**MAP2 (Microtubule-associated protein 2) in Homo sapiens (entries 1 to 238 of 714)**

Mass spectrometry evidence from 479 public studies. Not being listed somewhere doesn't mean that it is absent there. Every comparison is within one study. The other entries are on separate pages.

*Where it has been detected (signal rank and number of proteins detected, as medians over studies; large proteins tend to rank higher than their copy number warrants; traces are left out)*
iPSC-derived neuronal cells [rank 5 of 7600 (1 study)]
premotor cortex [rank 4 of 3700 (1 study)]
iPSC-derived neural cells [rank 9 of 8300 (1 study)]
cortical plate [rank 12 of 2600 (1 study)]
hippocampal graft (Homo sapiens with Mus musculus) [rank 31 of 7600 (1 study)]
motor cortex [rank 21 of 3000 (1 study)]
pluripotent stem cell-derived neurons [rank 27 of 4100 (1 study)]
GSC456 glioblastoma stem cells [rank 45 of 7000 (1 study)]
neural retina [rank 17 of 810 (1 study)]
dorsolateral prefrontal cortex [rank 32 of 2800 (1 study)]
hippocampus [rank 51 of 4100 (4 studies, 14 to 110)]
cortical organoids [rank 58 of 4800 (5 studies, 11 to 190)]
dentate gyrus [rank 68 of 4900 (1 study)]
entorhinal cortex [rank 68 of 4800 (1 study)]
iPSC-derived cortical neurons [rank 74 of 5500 (2 studies, 15 to 130)]
prefrontal cortex [rank 43 of 1600 (3 studies, 36 to 76)]
CA1 region of hippocampus [rank 80 of 5300 (1 study)]
cortical neurons [rank 57 of 2200 (1 study)]
perirhinal cortex [rank 86 of 4900 (1 study)]
embryoid bodies [rank 100 of 7200 (1 study)]
differentiated neural progenitor cells [rank 100 of 5900 (1 study)]
induced neurons [rank 120 of 5900 (5 studies, 46 to 640)]
cerebral cortex [rank 110 of 4600 (6 studies, 21 to 610)]
brain organoids (Homo sapiens with Oropouche virus) [rank 120 of 5200 (1 study)]
brain [rank 100 of 3800 (5 studies, 54 to 240)]
LGG275 astrocytoma cells [rank 130 of 5300 (1 study)]
midbrain organoids [rank 120 of 4400 (2 studies, 49 to 200)]
glioblastoma tumor [rank 100 of 3100 (1 study)]
iPSC-derived neurons [rank 160 of 6900 (5 studies, 83 to 3500)]
frontal cortex [rank 120 of 3500 (6 studies, 22 to 390)]
medulloblastoma tumor [rank 190 of 8300 (1 study)]
neurons [rank 160 of 5800 (1 study)]
temporal cortex [rank 150 of 4800 (2 studies, 99 to 200)]
medulloblastoma [rank 200 of 7700 (2 studies, 180 to 230)]
spinal cord [rank 67 of 820 (1 study)]
frontal lobe [rank 130 of 3000 (1 study)]
subplate [rank 74 of 830 (1 study)]
iPSC-derived astrocytes (Homo sapiens with JC polyomavirus) [rank 240 of 7600 (1 study)]
iPSC-derived neural stem cells (Homo sapiens with Dengue virus) [rank 110 of 1500 (1 study)]
striatum [rank 83 of 840 (1 study)]
cerebellar white matter [rank 90 of 890 (1 study)]
iPSC-derived dopaminergic neurons [rank 300 of 8800 (1 study)]
double-positive cells [rank 250 of 5800 (1 study)]
CHLA-266 cells [rank 180 of 2700 (1 study)]
temporal lobe [rank 220 of 3800 (1 study)]
middle temporal gyrus [rank 200 of 3200 (1 study)]
sensorimotor cortex [rank 200 of 3200 (1 study)]
dorsal subventricular zone [rank 100 of 770 (1 study)]
cerebellar cortex [rank 130 of 1100 (2 studies, 64 to 200)]
amygdala [rank 160 of 1700 (1 study)]
skeletal muscle organoids [rank 120 of 920 (1 study)]
substantia nigra [rank 230 of 3200 (4 studies, 20 to 430)]
MEL202 R625G-DEG cells [rank 360 of 7900 (1 study)]
lateral ganglionic eminence [rank 110 of 770 (1 study)]
white matter [rank 210 of 2600 (5 studies, 39 to 810)]
iPSC-derived neural stem cells (Homo sapiens with Zika virus) [rank 160 of 1500 (1 study)]
pancreatic neuroendocrine neoplasm [rank 360 of 7000 (1 study)]
retina [rank 290 of 4100 (2 studies, 67 to 510)]
telencephalic organoids [rank 350 of 5900 (1 study)]
differentiated neurons [rank 270 of 3200 (1 study)]
occipital cortex [rank 300 of 3800 (1 study)]
olfactory bulb [rank 270 of 3000 (2 studies, 90 to 450)]
neural stem cell spheroids [rank 260 of 2600 (1 study)]
iPSC-derived midbrain dopaminergic neurons [rank 450 of 6800 (2 studies, 160 to 750)]
parietal cortex [rank 340 of 3700 (1 study)]
SK-N-BE(2) cells (Homo sapiens with Human alphaherpesvirus 3) [rank 420 of 5600 (1 study)]
glioblastoma [rank 330 of 3600 (7 studies, 200 to 3000)]
medial ganglionic eminence [rank 160 of 760 (1 study)]
rectal cancer [rank 360 of 4000 (1 study)]
iPSC-derived neural stem cells [rank 230 of 1500 (1 study)]
neural stem cells [rank 550 of 8400 (2 studies, 520 to 580)]
cerebral organoids [rank 460 of 5400 (9 studies, middle half 220 to 720)]
ventricular zone [rank 330 of 2600 (1 study)]
patient-derived glioblastoma cells [rank 420 of 4100 (1 study)]
diffuse intrinsic pontine glioma cells [rank 350 of 2600 (1 study)]
iPSC-derived astrocytes [rank 610 of 6900 (3 studies, 470 to 3500)]
neuroblastoma cells [rank 390 of 2700 (2 studies, 330 to 440)]
cerebellum [rank 520 of 3700 (5 studies, 62 to 800)]
Purkinje cells [rank 520 of 3400 (1 study)]
meninges [rank 440 of 2400 (1 study)]
NCI-H2030 cells [rank 680 of 5600 (2 studies, 650 to 720)]
paraganglioma [rank 540 of 3500 (1 study)]
bronchial epithelial cells (Homo sapiens with Severe acute respiratory syndrome-related coronavirus) [rank 680 of 5400 (1 study)]
medulla oblongata [rank 500 of 2900 (1 study)]
SU-DIPGXIII cells [rank 480 of 2600 (1 study)]
KCNR cells [rank 890 of 8700 (1 study)]
bronchial epithelial cells (Homo sapiens with Severe acute respiratory syndrome coronavirus 2) [rank 710 of 5400 (1 study)]
RD cells (Homo sapiens with Enterovirus A71) [rank 490 of 2600 (1 study)]
high-grade glioma [rank 580 of 3500 (2 studies, 310 to 840)]
femoral artery [rank 600 of 3600 (1 study)]
brainstem organoids [rank 560 of 3000 (1 study)]
SK-N-BE(2) cells [rank 840 of 6600 (2 studies, 380 to 1300)]
NCI-H660 cells [rank 1000 of 9500 (1 study)]
urinary bladder [rank 420 of 1600 (1 study)]
TT cells [rank 1000 of 8100 (1 study)]
H1944 cells [rank 590 of 2700 (1 study)]
bronchial epithelial cells [rank 870 of 5500 (1 study)]
MAST109 cells [rank 1100 of 8700 (1 study)]
neural progenitor cells [rank 770 of 4000 (6 studies, 100 to 1300)]
NBL-S cells [rank 770 of 3900 (1 study)]
NB1 cells [rank 1100 of 8300 (2 studies, 86 to 2200)]
OCI-Ly1 cells [rank 1100 of 7900 (1 study)]
Huh1 cells [rank 1000 of 5900 (2 studies, 240 to 1800)]
IMR-32 cells [rank 750 of 3200 (1 study)]
Ishikawa cells [rank 1100 of 6800 (1 study)]
pheochromocytoma cells [rank 810 of 3600 (1 study)]
dermal microvascular endothelial cells [rank 1100 of 6500 (1 study)]
COR-L24 cells [rank 1300 of 8500 (1 study)]
BE(2)-C cells [rank 1000 of 5400 (2 studies, 960 to 1100)]
pancreatic islets [rank 960 of 4700 (3 studies, 110 to 3100)]
brainstem [rank 890 of 4000 (1 study)]
Mast97 cells [rank 1400 of 8700 (1 study)]
SH-SY5Y cells [rank 1300 of 7300 (14 studies, middle half 610 to 1500)]
epiretinal membrane [rank 510 of 1200 (1 study)]
soleus muscle [rank 1100 of 5800 (1 study)]
Panc 10.05 cells [rank 1100 of 5500 (1 study)]
luminal progenitor cells [rank 1200 of 5800 (1 study)]
iPSC-derived midbrain progenitor cells [rank 1300 of 6700 (1 study)]
neuroepithelial stem cells [rank 930 of 3200 (1 study)]
pancreatic β-like cell spheroids [rank 800 of 2400 (1 study)]
22Rv1 cells [rank 1200 of 5100 (6 studies, 720 to 2200)]
MO3.13 cells [rank 680 of 1700 (3 studies, 310 to 1300)]
A-498 cells [rank 1400 of 7400 (1 study)]
NLF cells [rank 990 of 3600 (1 study)]
U251 cells [rank 1200 of 5400 (3 studies, 1000 to 2600)]
pericytes (Homo sapiens with Severe acute respiratory syndrome coronavirus 2) [rank 1400 of 6500 (1 study)]
JJN-3 cells [rank 1600 of 8400 (1 study)]
SW1990 cells [rank 1500 of 7000 (1 study)]
SK-N-SH cells (Homo sapiens with Severe acute respiratory syndrome coronavirus 2) [rank 1200 of 4600 (1 study)]
WM239A cells [rank 1600 of 7200 (1 study)]
pericytes (Homo sapiens with Human immunodeficiency virus 1 with Severe acute respiratory syndrome coronavirus 2) [rank 1500 of 6500 (1 study)]
QH cells [rank 1100 of 3500 (1 study)]
Merkel cell carcinoma xenograft tumor (Homo sapiens with Mus musculus) [rank 2000 of 11000 (1 study)]
testis [rank 1500 of 5700 (1 study)]
Caki-2 cells [rank 1100 of 3300 (1 study)]
foreskin fibroblasts [rank 1700 of 7200 (1 study)]
stem cell-derived cerebral organoids [rank 1500 of 5600 (1 study)]
SK-N-BE(2)-C cells [rank 1400 of 4700 (1 study)]
ReN-derived astrocytes [rank 1000 of 2300 (1 study)]
skeletal muscle fibers [rank 1100 of 2400 (1 study)]
epidermis of skin equivalent [rank 1300 of 3700 (1 study)]
VCaP cells [rank 1700 of 6300 (2 studies, 1300 to 2100)]
LNCaP cells [rank 1700 of 6000 (5 studies, 890 to 3800)]
HepaRG cells [rank 1100 of 2200 (2 studies, 1000 to 1100)]
alveolar type 2 epithelial cells [rank 1200 of 2600 (1 study)]
pericytes [rank 1900 of 6500 (1 study)]
differentiated SH-SY5Y cells [rank 900 of 1300 (1 study)]
aortic smooth muscle cells [rank 1800 of 5300 (1 study)]
skeletal muscle [rank 940 of 1400 (3 studies, 370 to 3300)]
aortic endothelial cells [rank 2000 of 6100 (2 studies, 990 to 2900)]
RD cells [rank 2300 of 7700 (2 studies, 2100 to 2400)]
lung [rank 2000 of 5800 (5 studies, 1500 to 3100)]
kidney organoids [rank 1600 of 3500 (1 study)]
exocrine pancreas [rank 2000 of 5800 (2 studies, 1700 to 2400)]
valve interstitial cells [rank 2400 of 7600 (1 study)]
coronary artery endothelial cells [rank 1900 of 4800 (2 studies, 980 to 2800)]
hTERT RPE-1 cells [rank 2500 of 7800 (2 studies, 690 to 4200)]
stem cell-derived islets [rank 1900 of 4700 (1 study)]
SNU-387 cells [rank 2200 of 6300 (2 studies, 630 to 3900)]
SUM159PT cells [rank 2400 of 6800 (2 studies)]
MD55A3 cells [rank 2600 of 7700 (1 study)]
NCI-H838 cells [rank 1700 of 3100 (1 study)]
tumor [rank 2400 of 6200 (1 study)]
cervical squamous cell carcinoma cells [rank 2400 of 6300 (1 study)]
prostate cancer cells [rank 3000 of 9600 (1 study)]
kidney tubular epithelial cells [rank 3000 of 9200 (1 study)]
ERα-CALUX cells [rank 2100 of 4700 (1 study)]
organotypic epidermis [rank 2500 of 6700 (1 study)]
thyroid gland [rank 2000 of 4100 (2 studies, 1300 to 2700)]
KURAMOCHI cells [rank 2300 of 5100 (1 study)]
SNU-423 cells [rank 2600 of 6600 (1 study)]
intrahepatic cholangiocarcinoma cell lines [rank 1700 of 2700 (1 study)]
urothelial cells [rank 2800 of 7500 (1 study)]
skin [rank 1900 of 3400 (5 studies, 1300 to 2600)]
iPSC-derived cardiac cells [rank 2700 of 6800 (1 study)]
pancreas [rank 2600 of 6200 (3 studies, 1900 to 4100)]
intermediate monocytes [rank 2100 of 4100 (1 study)]
teratoma [rank 1900 of 3400 (1 study)]
MDA-MB-231 cells [rank 3200 of 9300 (3 studies, 2400 to 4200)]
PeTa cells [rank 2000 of 3700 (1 study)]
liver spheroids [rank 2600 of 5900 (1 study)]
urothelial cells (Homo sapiens with BK polyomavirus) [rank 2900 of 7500 (1 study)]
iPSC-derived cardiomyocytes [rank 2800 of 6700 (2 studies, 900 to 4700)]
KMS-34 cells [rank 2300 of 4700 (1 study)]
lentoid bodies [rank 3200 of 8700 (1 study)]
cholangiocytes [rank 3000 of 7500 (1 study)]
liver sinusoidal endothelial cells [rank 2800 of 6800 (1 study)]
interventricular septum [rank 2600 of 5400 (1 study)]
AGS cells [rank 2500 of 5300 (3 studies, 2400 to 4600)]
Hep3B2.1-7 cells [rank 2800 of 6600 (1 study)]
MKL-1 cells (Homo sapiens with Merkel cell polyomavirus) [rank 2200 of 3900 (1 study)]
WaGa cells (Homo sapiens with Merkel cell polyomavirus) [rank 2300 of 4200 (1 study)]
renal proximal tubular epithelial cells (Homo sapiens with BK polyomavirus) [rank 3100 of 7500 (1 study)]
Panc-1 cells [rank 2800 of 6200 (6 studies, 1200 to 4100)]
coronary artery smooth muscle cells [rank 2200 of 3600 (2 studies, 1800 to 2500)]
BT-549 cells [rank 3100 of 7200 (2 studies, 2000 to 4100)]
granulosa cells [rank 2700 of 5700 (1 study)]
ARPE-19 cells [rank 3300 of 8300 (1 study)]
craniopharyngioma [rank 2200 of 3600 (1 study)]
CaOV3 cells [rank 2600 of 5000 (1 study)]
induced pluripotent stem cells [rank 3200 of 7800 (10 studies, middle half 1800 to 4100)]
U-87 MG cells [rank 2000 of 3000 (1 study)]
chronic lymphocytic leukemia cells [rank 2300 of 4000 (2 studies, 2200 to 2500)]
Calu-3 cells (Homo sapiens with Severe acute respiratory syndrome coronavirus 2) [rank 3200 of 7500 (2 studies, 2400 to 4000)]
HCCLM3 cells [rank 2800 of 5800 (1 study)]
QBI-293 cells [rank 3100 of 7000 (1 study)]
mesenchymal stem cells [rank 3100 of 6800 (1 study)]
adrenal gland [rank 3100 of 6900 (2 studies, 2800 to 3400)]
H4 cells [rank 2700 of 5100 (1 study)]
H460 cells [rank 2100 of 3000 (1 study)]
EBC-1 cells [rank 3200 of 7100 (1 study)]
renal proximal tubular epithelial cells [rank 3300 of 7500 (1 study)]
thoracic aorta [rank 3100 of 6800 (1 study)]
choroid plexus organoids [rank 3000 of 6300 (1 study)]
A549 cells [rank 3500 of 8100 (5 studies, 2000 to 5700)]
SK-MEL-28 cells [rank 4000 of 11000 (1 study)]
ovarian tumor [rank 3300 of 7300 (1 study)]
pancreatic cancer cell lines [rank 2300 of 3500 (1 study)]
hepatic stellate cells [rank 3200 of 6400 (1 study)]
HUVEC [rank 3600 of 8500 (3 studies, 3400 to 4100)]
pancreatic duct-like organoids [rank 2900 of 5200 (2 studies, 2600 to 3100)]
endothelial colony forming cells [rank 3600 of 8300 (1 study)]
RPE1 cells [rank 2800 of 5100 (2 studies, 2300 to 3400)]
MIA PaCa-2 cells [rank 3100 of 6100 (3 studies, 2800 to 3200)]
iPSC-derived myoblasts [rank 3000 of 5700 (1 study)]
kidney tubules [rank 2800 of 5000 (1 study)]
SK-OV-3 cells [rank 2800 of 4800 (1 study)]
MCF10A cells [rank 3700 of 8300 (2 studies, 3100 to 4300)]
exocrine pancreas parenchyma [rank 3100 of 5900 (1 study)]
blood outgrowth endothelial cells [rank 3800 of 8300 (1 study)]
pancreatic tumor [rank 3800 of 8200 (2 studies, 3400 to 4200)]
carotid atherosclerotic plaque [rank 2800 of 4400 (1 study)]
cultured cancer cells [rank 3800 of 8300 (1 study)]
HEK293T cells [rank 4000 of 9100 (2 studies, 3000 to 5000)]
MDA-MB-468 cells [rank 4000 of 8800 (2 studies, 3200 to 4800)]
HCT116 cells [rank 3900 of 8300 (7 studies, 1800 to 5600)]
BT40 cells [rank 3000 of 4600 (1 study)]
D283 Med cells [rank 4300 of 9600 (1 study)]